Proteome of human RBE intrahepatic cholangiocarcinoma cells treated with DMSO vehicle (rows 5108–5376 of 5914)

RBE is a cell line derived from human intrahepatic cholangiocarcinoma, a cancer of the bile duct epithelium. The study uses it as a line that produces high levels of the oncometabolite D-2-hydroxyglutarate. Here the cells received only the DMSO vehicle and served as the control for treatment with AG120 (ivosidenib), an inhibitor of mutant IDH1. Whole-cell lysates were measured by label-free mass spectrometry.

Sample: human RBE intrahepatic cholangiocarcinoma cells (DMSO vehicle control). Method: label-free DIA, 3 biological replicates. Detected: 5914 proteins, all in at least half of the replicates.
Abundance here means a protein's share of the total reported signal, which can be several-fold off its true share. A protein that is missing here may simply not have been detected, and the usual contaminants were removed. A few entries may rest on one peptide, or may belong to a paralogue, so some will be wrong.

5108. PITPNA (Phosphatidylinositol transfer protein alpha isoform); 22 ppm
5109. TRIM4 (E3 ubiquitin-protein ligase TRIM4); 22 ppm
5110. TMEM165 (Putative divalent cation/proton antiporter TMEM165); 22 ppm
5111. FN1 (Fibronectin); 22 ppm
5112. ATG4B (Cysteine protease ATG4B); 22 ppm
5113. CAMKK2 (Calcium/calmodulin-dependent protein kinase kinase 2); 22 ppm
5114. EEIG1 (Early estrogen-induced gene 1 protein); 22 ppm
5115. TJAP1 (Tight junction-associated protein 1); 22 ppm
5116. GALNT1 (Polypeptide N-acetylgalactosaminyltransferase 1); 22 ppm
5117. MTERF4 (Transcription termination factor 4, mitochondrial); 22 ppm
5118. IRF2 (Interferon regulatory factor 2); 22 ppm
5119. PPP1R21 (Protein phosphatase 1 regulatory subunit 21); 22 ppm
5120. ADPGK (ADP-dependent glucokinase); 22 ppm
5121. EXOSC7 (Exosome complex component RRP42); 22 ppm
5122. SNX8 (Sorting nexin-8); 22 ppm
5123. HSDL1 (Inactive hydroxysteroid dehydrogenase-like protein 1); 21 ppm
5124. TAPBP (Tapasin); 21 ppm
5125. TLK1 (Serine/threonine-protein kinase tousled-like 1); 21 ppm
5126. STARD13 (StAR-related lipid transfer protein 13); 21 ppm
5127. HMGA2 (High mobility group protein HMGI-C); 21 ppm
5128. TAP2 (Antigen peptide transporter 2); 21 ppm
5129. PLEKHA7 (Pleckstrin homology domain-containing family A member 7); 21 ppm
5130. TNK1 (Non-receptor tyrosine-protein kinase TNK1); 21 ppm
5131. NET1 (Neuroepithelial cell-transforming gene 1 protein); 21 ppm
5132. DLGAP4 (Disks large-associated protein 4); 21 ppm
5133. E9PSI1 (Transmembrane 9 superfamily member); 21 ppm
5134. CCDC25 (Coiled-coil domain-containing protein 25); 21 ppm
5135. COBLL1 (Cordon-bleu protein-like 1); 21 ppm
5136. B4GALT1 (Beta-1,4-galactosyltransferase 1); 21 ppm
5137. MELK (Maternal embryonic leucine zipper kinase); 21 ppm
5138. NF1 (Neurofibromin); 21 ppm
5139. MICU2 (Calcium uptake protein 2, mitochondrial); 21 ppm
5140. CAVIN2 (Caveolae-associated protein 2); 21 ppm
5141. PPP1R13B (Apoptosis-stimulating of p53 protein 1); 21 ppm
5142. BORCS7 (BLOC-1-related complex subunit 7); 21 ppm
5143. GALNT7 (N-acetylgalactosaminyltransferase 7); 21 ppm
5144. THEM4 (Acyl-coenzyme A thioesterase THEM4); 21 ppm
5145. TENT4B (Terminal nucleotidyltransferase 4B); 21 ppm
5146. PRPS2 (Ribose-phosphate pyrophosphokinase 2); 21 ppm
5147. KIAA0319L (Dyslexia-associated protein KIAA0319-like protein); 21 ppm
5148. BLM (RecQ-like DNA helicase BLM); 21 ppm
5149. HDHD2 (Haloacid dehalogenase-like hydrolase domain-containing protein 2); 21 ppm
5150. AMD1 (S-adenosylmethionine decarboxylase proenzyme); 21 ppm
5151. COA7 (Cytochrome c oxidase assembly factor 7); 21 ppm
5152. BTF3L4 (Transcription factor BTF3 homolog 4); 21 ppm
5153. NUBPL (Iron-sulfur cluster transfer protein NUBPL); 21 ppm
5154. KLF3 (Krueppel-like factor 3); 21 ppm
5155. DNAJC16 (DnaJ homolog subfamily C member 16); 21 ppm
5156. CHEK1 (Serine/threonine-protein kinase Chk1); 21 ppm
5157. JUN (Transcription factor Jun); 21 ppm
5158. POLE2 (DNA polymerase epsilon subunit 2); 21 ppm
5159. AKAP8 (A-kinase anchor protein 8); 21 ppm
5160. TSEN15 (tRNA-splicing endonuclease subunit Sen15); 21 ppm
5161. NAA10 (N-alpha-acetyltransferase 10); 21 ppm
5162. TCF25 (Ribosome quality control complex subunit TCF25); 21 ppm
5163. IMUP (Immortalization up-regulated protein); 21 ppm
5164. BICD2 (Protein bicaudal D homolog 2); 21 ppm
5165. AGFG1 (Arf-GAP domain and FG repeat-containing protein 1); 21 ppm
5166. TMEM120A (Transmembrane protein 120A); 21 ppm
5167. SYVN1 (E3 ubiquitin-protein ligase synoviolin); 21 ppm
5168. PDPK1 (3-phosphoinositide-dependent protein kinase 1); 21 ppm
5169. MRPL33 (Large ribosomal subunit protein bL33m); 21 ppm
5170. NRDE2 (Nuclear exosome regulator NRDE2); 21 ppm
5171. LAGE3 (EKC/KEOPS complex subunit LAGE3); 21 ppm
5172. PHACTR4 (Phosphatase and actin regulator 4); 21 ppm
5173. ACTR10 (Actin-related protein 10); 21 ppm
5174. E2F4 (Transcription factor E2F4); 21 ppm
5175. BCL9 (B-cell CLL/lymphoma 9 protein); 21 ppm
5176. ZCCHC17 (Zinc finger CCHC domain-containing protein 17); 21 ppm
5177. CERCAM (Inactive glycosyltransferase 25 family member 3); 21 ppm
5178. PHIP (PH-interacting protein); 21 ppm
5179. CDCA3 (Cell division cycle-associated protein 3); 21 ppm
5180. DOCK6 (Dedicator of cytokinesis protein 6); 21 ppm
5181. ZNF318 (Zinc finger protein 318); 21 ppm
5182. COG7 (Conserved oligomeric Golgi complex subunit 7); 21 ppm
5183. PKMYT1 (Membrane-associated tyrosine- and threonine-specific cdc2-inhibitory kinase); 21 ppm
5184. MVK (Mevalonate kinase); 20 ppm
5185. TSR2 (Pre-rRNA-processing protein TSR2 homolog); 20 ppm
5186. TPST2 (Protein-tyrosine sulfotransferase 2); 20 ppm
5187. SYNJ1 (Synaptojanin-1); 20 ppm
5188. SEC14L1 (SEC14-like protein 1); 20 ppm
5189. ATF6B (Cyclic AMP-dependent transcription factor ATF-6 beta); 20 ppm
5190. PGS1 (CDP-diacylglycerol--glycerol-3-phosphate 3-phosphatidyltransferase, mitochondrial); 20 ppm
5191. D2HGDH (D-2-hydroxyglutarate dehydrogenase, mitochondrial); 20 ppm
5192. METTL17 (Ribosome assembly protein METTL17, mitochondrial); 20 ppm
5193. ARID2 (AT-rich interactive domain-containing protein 2); 20 ppm
5194. TMEM38B (Trimeric intracellular cation channel type B); 20 ppm
5195. TRNAU1AP (tRNA selenocysteine 1-associated protein 1); 20 ppm
5196. ZBTB7A (Zinc finger and BTB domain-containing protein 7A); 20 ppm
5197. DLG3 (Disks large homolog 3); 20 ppm
5198. INO80B (INO80 complex subunit B); 20 ppm
5199. EMC8 (ER membrane protein complex subunit 8); 20 ppm
5200. MTSS2 (Protein MTSS 2); 20 ppm
5201. GPN2 (GPN-loop GTPase 2); 20 ppm
5202. DHRS11 (Dehydrogenase/reductase SDR family member 11); 20 ppm
5203. DAPK3 (Death-associated protein kinase 3); 20 ppm
5204. PNMA1 (Paraneoplastic antigen Ma1); 20 ppm
5205. AFAP1L2 (Actin filament-associated protein 1-like 2); 20 ppm
5206. COPS7A (COP9 signalosome complex subunit 7a); 20 ppm
5207. AKAP9 (A-kinase anchor protein 9); 20 ppm
5208. LIMCH1 (LIM and calponin homology domains-containing protein 1); 20 ppm
5209. SENP8 (Sentrin-specific protease 8); 20 ppm
5210. ZNF830 (Zinc finger protein 830); 20 ppm
5211. DOCK1 (Dedicator of cytokinesis protein 1); 20 ppm
5212. ACADSB (Short/branched chain specific acyl-CoA dehydrogenase, mitochondrial); 20 ppm
5213. JADE2 (E3 ubiquitin-protein ligase Jade-2); 20 ppm
5214. CNPY3 (Protein canopy homolog 3); 20 ppm
5215. REEP3 (Receptor expression-enhancing protein 3); 20 ppm
5216. ABCC2 (ATP-binding cassette sub-family C member 2); 20 ppm
5217. LMF2 (Lipase maturation factor 2); 20 ppm
5218. SUPT3H (Transcription initiation protein SPT3 homolog); 20 ppm
5219. AGAP3 (Arf-GAP with GTPase, ANK repeat and PH domain-containing protein 3); 20 ppm
5220. COL6A1 (Collagen alpha-1(VI) chain); 20 ppm
5221. NTAN1 (Protein N-terminal asparagine amidohydrolase); 20 ppm
5222. FKBP14 (Peptidyl-prolyl cis-trans isomerase FKBP14); 20 ppm
5223. PIK3CA (Phosphatidylinositol 4,5-bisphosphate 3-kinase catalytic subunit alpha isoform); 20 ppm
5224. ERCC2 (General transcription and DNA repair factor IIH helicase subunit XPD); 20 ppm
5225. YIPF5 (Protein YIPF5); 20 ppm
5226. SLC22A11 (Solute carrier family 22 member 11); 20 ppm
5227. MARCHF5 (E3 ubiquitin-protein ligase MARCHF5); 20 ppm
5228. STON2 (Stonin-2); 20 ppm
5229. NEDD1 (Protein NEDD1); 20 ppm
5230. CTNNAL1 (Alpha-catulin); 20 ppm
5231. HACD1 (Very-long-chain (3R)-3-hydroxyacyl-CoA dehydratase 1); 20 ppm
5232. ALAS1 (5-aminolevulinate synthase, non-specific, mitochondrial); 20 ppm
5233. NOMO2 (BOS complex subunit NOMO2); 20 ppm
5234. ABTB2 (Ankyrin repeat and BTB/POZ domain-containing protein 2); 20 ppm
5235. ZC3H7B (Zinc finger CCCH domain-containing protein 7B); 20 ppm
5236. ABCB1 (ATP-dependent translocase ABCB1); 20 ppm
5237. CNOT11 (CCR4-NOT transcription complex subunit 11); 20 ppm
5238. MARCKS (Myristoylated alanine-rich C-kinase substrate); 20 ppm
5239. SIRT1 (NAD-dependent protein deacetylase sirtuin-1); 20 ppm
5240. RLIG1 (RNA ligase 1); 20 ppm
5241. TAF1/TAF1L (Transcription initiation factor TFIID subunit 1); 20 ppm
5242. SUMF1 (Formylglycine-generating enzyme); 20 ppm
5243. RBKS (Ribokinase); 20 ppm
5244. SYNRG (Synergin gamma); 19 ppm
5245. PAQR5 (Membrane progestin receptor gamma); 19 ppm
5246. ATG16L1 (Autophagy-related protein 16-1); 19 ppm
5247. SETD2 (Histone-lysine N-methyltransferase SETD2); 19 ppm
5248. TP53 (Cellular tumor antigen p53); 19 ppm
5249. ZFAND6 (AN1-type zinc finger protein 6); 19 ppm
5250. BLTP3B (Bridge-like lipid transfer protein family member 3B); 19 ppm
5251. ZDHHC12 (Palmitoyltransferase ZDHHC12); 19 ppm
5252. NAPEPLD (N-acyl-phosphatidylethanolamine-hydrolyzing phospholipase D); 19 ppm
5253. PTGR1 (Prostaglandin reductase 1); 19 ppm
5254. ATAD5 (ATPase family AAA domain-containing protein 5); 19 ppm
5255. FAM161A (Protein FAM161A); 19 ppm
5256. INTS8 (Integrator complex subunit 8); 19 ppm
5257. RABL3 (Rab-like protein 3); 19 ppm
5258. PLSCR1 (Phospholipid scramblase 1); 19 ppm
5259. ZNF451 (E3 SUMO-protein ligase ZNF451); 19 ppm
5260. ASB9 (Ankyrin repeat and SOCS box protein 9); 19 ppm
5261. ZFYVE27 (Protrudin); 19 ppm
5262. SNRPB2 (U2 small nuclear ribonucleoprotein B''); 19 ppm
5263. PAK1 (Serine/threonine-protein kinase PAK 1); 19 ppm
5264. RFX5 (DNA-binding protein RFX5); 19 ppm
5265. TCEA3 (Transcription elongation factor A protein 3); 19 ppm
5266. PYURF (Protein preY, mitochondrial); 19 ppm
5267. TBC1D23 (TBC1 domain family member 23); 19 ppm
5268. ERCC5 (DNA excision repair protein ERCC-5); 19 ppm
5269. PYROXD1 (Pyridine nucleotide-disulfide oxidoreductase domain-containing protein 1); 19 ppm
5270. PPP6R2 (Serine/threonine-protein phosphatase 6 regulatory subunit 2); 19 ppm
5271. WDR47 (WD repeat-containing protein 47); 19 ppm
5272. STOML1 (Stomatin-like protein 1); 19 ppm
5273. KLHL7 (Kelch-like protein 7); 19 ppm
5274. MUL1 (Mitochondrial ubiquitin ligase activator of NFKB 1); 19 ppm
5275. NBEAL1 (Neurobeachin-like protein 1); 19 ppm
5276. ARIH1 (E3 ubiquitin-protein ligase ARIH1); 19 ppm
5277. SIDT2 (SID1 transmembrane family member 2); 19 ppm
5278. CLEC16A (Protein CLEC16A); 19 ppm
5279. ACP2 (Lysosomal acid phosphatase); 19 ppm
5280. ZNF281 (Zinc finger protein 281); 19 ppm
5281. POMK (Protein O-mannose kinase); 19 ppm
5282. STK11IP (Serine/threonine-protein kinase 11-interacting protein); 19 ppm
5283. USP11 (Ubiquitin carboxyl-terminal hydrolase 11); 19 ppm
5284. DTD1 (D-aminoacyl-tRNA deacylase 1); 19 ppm
5285. MAML1 (Mastermind-like protein 1); 19 ppm
5286. PEX13 (Peroxisomal membrane protein PEX13); 19 ppm
5287. CD151 (CD151 antigen); 19 ppm
5288. THOC7 (THO complex subunit 7); 19 ppm
5289. KMT2D (Histone-lysine N-methyltransferase 2D); 19 ppm
5290. PYROXD2 (Pyridine nucleotide-disulfide oxidoreductase domain-containing protein 2); 19 ppm
5291. MRTFA (Myocardin-related transcription factor A); 19 ppm
5292. MCM10 (Protein MCM10 homolog); 19 ppm
5293. DOP1B (Protein DOP1B); 19 ppm
5294. GULP1 (PTB domain-containing engulfment adapter protein 1); 19 ppm
5295. NHSL3 (NHS-like protein 3); 19 ppm
5296. SOD2 (Superoxide dismutase [Mn], mitochondrial); 19 ppm
5297. ZMYM2 (Zinc finger MYM-type protein 2); 19 ppm
5298. PTP4A2 (Protein tyrosine phosphatase type IVA 2); 19 ppm
5299. LCP1 (Plastin-2); 19 ppm
5300. GRB10 (Growth factor receptor-bound protein 10); 19 ppm
5301. ASAP2 (Arf-GAP with SH3 domain, ANK repeat and PH domain-containing protein 2); 19 ppm
5302. MED29 (Mediator of RNA polymerase II transcription subunit 29); 19 ppm
5303. CAPN5 (Calpain-5); 19 ppm
5304. DDX12P (Putative ATP-dependent DNA helicase DDX12); 19 ppm
5305. SIN3A (Paired amphipathic helix protein Sin3a); 19 ppm
5306. GEMIN4 (Gem-associated protein 4); 19 ppm
5307. RTL8C (Retrotransposon Gag-like protein 8C); 18 ppm
5308. POLR3D (DNA-directed RNA polymerase III subunit RPC4); 18 ppm
5309. UBFD1 (Ubiquitin domain-containing protein UBFD1); 18 ppm
5310. MORC4 (MORC family CW-type zinc finger protein 4); 18 ppm
5311. CLU (Clusterin); 18 ppm
5312. PPM1A (Protein phosphatase 1A); 18 ppm
5313. IMP4 (U3 small nucleolar ribonucleoprotein protein IMP4); 18 ppm
5314. FARP2 (FERM, ARHGEF and pleckstrin domain-containing protein 2); 18 ppm
5315. CAB39 (Calcium-binding protein 39); 18 ppm
5316. MAGEB5 (Melanoma-associated antigen B5); 18 ppm
5317. PHRF1 (PHD and RING finger domain-containing protein 1); 18 ppm
5318. CDC42SE2 (CDC42 small effector protein 2); 18 ppm
5319. ABRAXAS1 (BRCA1-A complex subunit Abraxas 1); 18 ppm
5320. EPS15L1 (Epidermal growth factor receptor substrate 15-like 1); 18 ppm
5321. PDLIM5 (PDZ and LIM domain protein 5); 18 ppm
5322. SRF (Serum response factor); 18 ppm
5323. ESRRA (Steroid hormone receptor ERR1); 18 ppm
5324. NUCKS1 (Nuclear ubiquitous casein and cyclin-dependent kinase substrate 1); 18 ppm
5325. PDRG1 (p53 and DNA damage-regulated protein 1); 18 ppm
5326. TGIF1 (Homeobox protein TGIF1); 18 ppm
5327. CTDSP1 (Carboxy-terminal domain RNA polymerase II polypeptide A small phosphatase 1); 18 ppm
5328. ZNF740 (Zinc finger protein 740); 18 ppm
5329. WDR62 (WD repeat-containing protein 62); 18 ppm
5330. UPF3B (Regulator of nonsense transcripts 3B); 18 ppm
5331. BOD1 (Biorientation of chromosomes in cell division protein 1); 18 ppm
5332. TMOD1 (Tropomodulin-1); 18 ppm
5333. TSC22D1 (TSC22 domain family protein 1); 18 ppm
5334. TAF5 (Transcription initiation factor TFIID subunit 5); 18 ppm
5335. GFOD2 (Glucose-fructose oxidoreductase domain-containing protein 2); 18 ppm
5336. MBTPS1 (Membrane-bound transcription factor site-1 protease); 18 ppm
5337. TRAPPC6B (Trafficking protein particle complex subunit 6B); 18 ppm
5338. CDC34 (Ubiquitin-conjugating enzyme E2 R1); 18 ppm
5339. NAA60 (N-alpha-acetyltransferase 60); 18 ppm
5340. PHC2 (Polyhomeotic-like protein 2); 18 ppm
5341. SKA1 (SKA complex subunit 1); 18 ppm
5342. POLD4 (DNA polymerase delta subunit 4); 18 ppm
5343. KXD1 (KxDL motif-containing protein 1); 18 ppm
5344. SNX7 (Sorting nexin-7); 18 ppm
5345. TNFAIP8 (Tumor necrosis factor alpha-induced protein 8); 18 ppm
5346. COX11 (Cytochrome c oxidase assembly protein COX11, mitochondrial); 18 ppm
5347. TSC1 (Hamartin); 18 ppm
5348. EPS8 (Epidermal growth factor receptor kinase substrate 8); 18 ppm
5349. POLR3A (DNA-directed RNA polymerase III subunit RPC1); 18 ppm
5350. RNF113A (E3 ubiquitin-protein ligase RNF113A); 18 ppm
5351. ZNF668 (Zinc finger protein 668); 18 ppm
5352. RNLS (Renalase); 18 ppm
5353. MADD (MAP kinase-activating death domain protein); 18 ppm
5354. NCDN (Neurochondrin); 18 ppm
5355. PWWP2A (PWWP domain-containing protein 2A); 18 ppm
5356. ACTR8 (Actin-related protein 8); 18 ppm
5357. FIGNL1 (Fidgetin-like protein 1); 18 ppm
5358. PAGR1 (PAXIP1-associated glutamate-rich protein 1); 18 ppm
5359. V9GY48 (Zinc finger CCCH-type with G patch domain-containing protein); 18 ppm
5360. RAD51AP1 (RAD51-associated protein 1); 18 ppm
5361. MYCBP2 (E3 ubiquitin-protein ligase MYCBP2); 18 ppm
5362. CIZ1 (Cip1-interacting zinc finger protein); 18 ppm
5363. ZDHHC7 (Palmitoyltransferase ZDHHC7); 18 ppm
5364. DUSP11 (RNA/RNP complex-1-interacting phosphatase); 18 ppm
5365. RPS6KA5 (Ribosomal protein S6 kinase alpha-5); 18 ppm
5366. HUS1 (Checkpoint protein HUS1); 18 ppm
5367. ACD (Adrenocortical dysplasia protein homolog); 18 ppm
5368. TCF4 (Transcription factor 4); 18 ppm
5369. RGL2 (Ral guanine nucleotide dissociation stimulator-like 2); 18 ppm
5370. ERGIC3 (Endoplasmic reticulum-Golgi intermediate compartment protein 3); 18 ppm
5371. SRBD1 (S1 RNA-binding domain-containing protein 1); 18 ppm
5372. NCK1 (SH2/SH3 adapter protein NCK1); 18 ppm
5373. HMGCL (Hydroxymethylglutaryl-CoA lyase, mitochondrial); 18 ppm
5374. CUSTOS (Protein CUSTOS); 17 ppm
5375. PARP12 (Protein mono-ADP-ribosyltransferase PARP12); 17 ppm
5376. DSN1 (Kinetochore-associated protein DSN1 homolog); 17 ppm